**PGLYRP4, Peptidoglycan recognition protein 4, Homo sapiens**

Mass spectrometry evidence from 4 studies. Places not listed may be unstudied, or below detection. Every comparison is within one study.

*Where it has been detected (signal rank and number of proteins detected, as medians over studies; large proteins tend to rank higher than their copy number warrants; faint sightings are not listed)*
- organotypic epidermis  rank 2800 of 6700 (1 study)
- skin  rank 2000 of 3400 (1 study)
- skin organoid epidermis  rank 3000 of 7100 (1 study)
- stratum corneum  rank 2300 of 3500 (1 study)